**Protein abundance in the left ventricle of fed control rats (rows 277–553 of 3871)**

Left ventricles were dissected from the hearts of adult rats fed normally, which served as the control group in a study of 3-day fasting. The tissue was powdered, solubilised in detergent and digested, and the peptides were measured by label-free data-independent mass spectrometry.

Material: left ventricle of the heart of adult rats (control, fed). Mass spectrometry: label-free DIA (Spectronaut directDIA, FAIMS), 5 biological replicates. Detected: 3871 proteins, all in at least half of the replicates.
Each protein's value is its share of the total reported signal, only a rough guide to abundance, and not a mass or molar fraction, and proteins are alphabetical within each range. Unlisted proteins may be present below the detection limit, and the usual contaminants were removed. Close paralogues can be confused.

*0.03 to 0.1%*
- A0A0G2K8W9
- Actg2 [P63269]
- Agl [D4AEH9]
- Ahsg [P24090]
- Ak2 [P29410]
- Aldh4a1 [P0C2X9]
- Aldh9a1 [Q9JLJ3]
- Atp5mk [Q9JJW3]
- B5DF65
- Bdh1 [P29147]
- Coq9 [Q68FT1]
- Crp [P48199]
- Ctsd [P24268]
- D3Z874
- Eci2 [Q5XIC0]
- Ehd2 [Q4V8H8]
- Fetub [Q9QX79]
- Fkbp1a [Q62658]
- Hibadh [P29266]
- Igg-2a [P20760]
- Lamb1 [D3ZQN7]
- Lgals1 [P11762]
- Lum [P51886]
- Mccc1 [Q5I0C3]
- Mt-nd1 [P03889]
- Ndufa6 [D4A3V2]
- Ndufb1 [P0DN35]
- Pdia3 [P11598]
- Pdk1 [Q63065]
- Pfkm [P47858]
- Pgm1 [P38652]
- Prkar1a [P09456]
- Rps16 [P62250]
- Rps18 [P62271]
- Trim72 [A0JPQ4]
- Tst [P24329]
- Ube2n [Q9EQX9]
- Wdr1 [Q5RKI0]
- Ywhag [P61983]
- Ywhah [P68511]

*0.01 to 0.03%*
- A0A0G2JUD2
- A0A0G2K8N1
- Ablim1 [A0A0G2JW01]
- Acad8 [M0RDK9]
- Acad9 [B1WC61]
- Acot9 [Q5U2X8]
- Acta1 [P68136]
- Actn4 [Q9QXQ0]
- Acyp2 [P35745]
- Adprhl1 [Q5XIB3]
- Adss1 [M0R629]
- Afg3l2 [F1LN92]
- Ak3 [P29411]
- Ak4 [Q9WUS0]
- Akr1c15 [D3ZF77]
- Aldh5a1 [P51650]
- Anxa11 [Q5XI77]
- Anxa3 [P14669]
- Apoh [P26644]
- Apool [Q5U1W6]
- Aprt [P36972]
- Aqp1 [P29975]
- Arf3/Arf1 [P61206]
- Atic [O35567]
- Atp1b1 [P07340]
- Atp5f1e [P29418]
- Atp5mpl [D3Z9R8]
- Auh [F1LU71]
- B4F789
- Bckdha [P11960]
- Bckdhb [P35738]
- Bsg [P26453]
- Bzw2 [Q9WTT7]
- C1qbp [O35796]
- Ca1 [B0BNN3]
- Ca2 [P27139]
- Calm1/Calm2/Calm3 [P0DP29]
- Calr [P18418]
- Canx [P35565]
- Capzb [Q5XI32]
- Cat [P04762]
- Cav1 [P41350]
- Cavin2 [Q66H98]
- Cbr1 [P47727]
- Cbr1l2 [A0A0G2K658]
- Cct8 [D4ACB8]
- Cdh2 [Q9Z1Y3]
- Cfl2 [M0RC65]
- Clic4 [Q9Z0W7]
- Cltc [P11442]
- Clybl [Q5I0K3]
- Cmbl [Q7TP52]
- Col15a1 [A0A0G2JV12]
- Coq5 [Q4G064]
- Coq6 [Q68FU7]
- Cp [P13635]
- Csrp3 [P50463]
- Cstb [P01041]
- Ctnnb1 [Q9WU82]
- Cyb5b [P04166]
- Cyb5r3 [P20070]
- D3ZAQ4
- Dbi [P11030]
- Dbt [B2GV15]
- Ddah1 [O08557]
- Ddt [P80254]
- Dguok [D3ZDE4]
- Dhrs4 [Q8VID1]
- Dmd [P11530]
- Dnaja3 [A0A0G2K5E4]
- Dnm1l [O35303]
- Dnpep [Q4V8H5]
- Dpysl2 [P47942]
- Dstn [Q7M0E3]
- Eef1d [Q68FR9]
- Eef1g [Q68FR6]
- Ehd1 [Q641Z6]
- Ehd4 [Q8R3Z7]
- Eif4a1 [Q6P3V8]
- Eif5a [Q3T1J1]
- Fahd2a [B2RYW9]
- Fam210a [Q5XIJ4]
- Fbn1 [G3V9M6]
- Fgg [P02680]
- Fhl1 [Q9WUH4]
- Fkbp3 [G3V6L9]
- Fn1 [P04937]
- Fundc2 [D3ZAQ0]
- Gart [G3V918]
- Gc [P04276]
- Gda [Q9WTT6]
- Gdi2 [P50399]
- Glo1 [Q6P7Q4]
- Gpd1 [O35077]
- Gpd1l [D3ZAP9]
- Grpel1 [P97576]
- Gstm4 [Q5BK56]
- Gyg1 [O08730]
- Gys1 [A2RRU1]
- H1-5 [D3ZBN0]
- Hhatl [D4A9P9]
- Hibch [Q5XIE6]
- Hint1 [P62959]
- Hint2 [D4AB01]
- Hnrnpa2b1 [A7VJC2]
- Hnrnpa3 [Q6URK4]
- Hrc [G3V8S6]
- Hrg [Q99PS8]
- Hsp90aa1 [P82995]
- Hsp90b1 [Q66HD0]
- Hspa4 [O88600]
- Hspb2 [O35878]
- Hspb8 [Q9EPX0]
- Hspg2 [F1LTJ5]
- Iars2 [A0A0G2K261]
- Impa1 [P97697]
- Itih4 [Q5EBC0]
- Jup [Q6P0K8]
- L2hgdh [D3ZVS2]
- Lama2 [F1M614]
- Lamb2 [P15800]
- Lamc1 [F1MAA7]
- Letm1 [Q5XIN6]
- Lonp1 [Q924S5]
- Lrpprc [Q5SGE0]
- Lypla1 [P70470]
- Macrod1 [Q8K4G6]
- Map1 [P01048]
- Map4 [Q5M7W5]
- Mapk1 [P63086]
- Mccc2 [Q5XIT9]
- Me3 [F1M5N4]
- Mlycd [Q920F5]
- Mmut [D3ZKG1]
- Mpc2 [P38718]
- Mpst [P97532]
- Mt-co1 [P05503]
- Mt-cyb [P00159]
- Mt-nd4 [P05508]
- Mtx2 [Q5U1Z9]
- Myh9 [Q62812]
- Mylk3 [E9PT87]
- Nampt [Q80Z29]
- Ndufa11 [Q80W89]
- Ndufb8 [B2RYS8]
- Ndufs5 [B5DEL8]
- Ndufv3 [Q6PCU8]
- Nedd8 [Q71UE8]
- Nexn [Q9Z2J4]
- Nid1 [P08460]
- Nit2 [Q497B0]
- Nme1 [Q05982]
- Npepps [F1M9V7]
- Ogn [D3ZVB7]
- Ola1 [A0JPJ7]
- Opa1 [Q2TA68]
- Oplah [P97608]
- P01836 (Ig kappa chain C region, A allele)
- P08932 (T-kininogen 2)
- P20759 (Ig gamma-1 chain C region)
- P4hb [P04785]
- Pabpc4 [G3V9N0]
- Pcbp2 [Q6AYU5]
- Pccb [P07633]
- Pcmt1 [P22062]
- Pdk2 [Q64536]
- Pdlim1 [P52944]
- Pfkl [P30835]
- Pfn1 [P62963]
- Pkp2 [F1M7L9]
- Plec [P30427]
- Plg [Q01177]
- Pmpcb [Q03346]
- Ppa2 [D4A830]
- Ppib [P24368]
- Ppif [P29117]
- Ppp2cb/Ppp2ca [P62716]
- Ppp2r1a [Q5XI34]
- Prkaca [P27791]
- Psma1 [P18420]
- Pygl [P09811]
- Pyroxd2 [Q68FT3]
- Q3V5X8
- Q5XIG9
- Rab11b [O35509]
- Rac1 [Q6RUV5]
- Rack1 [P63245]
- Ran [P62828]
- Rap1b [Q62636]
- Rdx [E9PT65]
- Rlc-a [P13832]
- Rmdn1 [Q4G069]
- Rpl10a [P62907]
- Rpl13 [P41123]
- Rpl4 [P50878]
- Rpl6 [P21533]
- Rpl7 [P05426]
- Rpl7a [P62425]
- Rplp0 [P19945]
- Rplp2 [P02401]
- Rps10 [P63326]
- Rps13 [P62278]
- Rps19 [P17074]
- Rps2 [P27952]
- Rps25 [P62853]
- Rps3 [P62909]
- Rps3a [P49242]
- Rps4x [P62703]
- Rps9 [P29314]
- Rpsa [P38983]
- Ryr2 [B0LPN4]
- Serpinc1 [Q5M7T5]
- Serpinh1 [P29457]
- Sgca [D3ZDQ9]
- Slc16a1 [P53987]
- Slmap [P0C219]
- Snta1 [B5DFL0]
- Sorbs2 [O35413]
- Stip1 [O35814]
- Tagln [P31232]
- Tcp1 [P28480]
- Tgm2 [Q9WVJ6]
- Them7 [D4AEL0]
- Timm44 [O35094]
- Tln1 [G3V852]
- Tmem109 [Q6AYQ4]
- Tmod1 [P70567]
- Tns1 [F1LN42]
- Tpm4 [P09495]
- Trap1 [Q5XHZ0]
- Ttr [P02767]
- Tubb5 [P69897]
- Ube2v1 [D3ZFY8]
- Ugp2 [Q4V8I9]
- Vapa [Q9Z270]
- Vwa8 [A0A0G2K3W1]
- Ywhaz [P63102]